Title: Putative 2-hydroxyacid dehydrogenase YPL113C (YPL113C) in Saccharomyces cerevisiae

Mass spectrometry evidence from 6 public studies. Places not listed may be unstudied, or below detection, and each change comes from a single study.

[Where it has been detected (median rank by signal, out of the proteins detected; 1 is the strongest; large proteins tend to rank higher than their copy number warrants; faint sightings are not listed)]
meiotic cells	no. 780 of 2600 (1 study)

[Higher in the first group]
10 h vs 0 h in sporulation medium, in diploid SK1 budding yeast cells: 1.8× (n=3)
ethanol vs glucose as carbon source, wild type, in Saccharomyces cerevisiae cells: quantified only in WT ethanol (n=4)
oleate vs glucose as carbon source, in whole cells of Saccharomyces cerevisiae strain BY4741: 39× (n=4)

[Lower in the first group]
2 h recovery vs YPE growth, wild type, in Saccharomyces cerevisiae cells: 1.7× (n=3)
37 °C vs 23 °C in wild type, in mitochondria isolated from Saccharomyces cerevisiae YPH499 cells: 1.7× (n=4)